KELP – RNA polymerase II transcriptional coactivator KELP in Arabidopsis thaliana

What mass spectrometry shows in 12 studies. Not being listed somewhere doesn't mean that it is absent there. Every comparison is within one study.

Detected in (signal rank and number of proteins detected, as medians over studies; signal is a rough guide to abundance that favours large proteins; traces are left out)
- whole plant | no. 3600 of 8500 (2 studies, 2800 to 4400)
- seedling | no. 3100 of 5600 (6 studies, 2400 to 4400)
- seed | no. 4100 of 7800 (1 study)

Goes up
- imbibed (48 h) vs after-ripened seeds, monosomal fraction [seeds of Arabidopsis thaliana accession Cvi-0]: 2.7x (n=3)

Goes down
- nitrogen starvation vs control with nitrogen, in atg8 nine-gene mutant [Arabidopsis thaliana plants]: 100x (n=4)

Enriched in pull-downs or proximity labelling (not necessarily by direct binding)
- AtGRP7 RNA-bait pull-down vs empty beads [pull-downs with beads from nucleoplasmic protein extract of Arabidopsis thaliana]: 4.1x (n=4)
- AHA-labelled click enrichment vs no-AHA control [click-enriched newly synthesized proteins from Arabidopsis thaliana seedlings]: quantified only in AHA unstressed (n=4)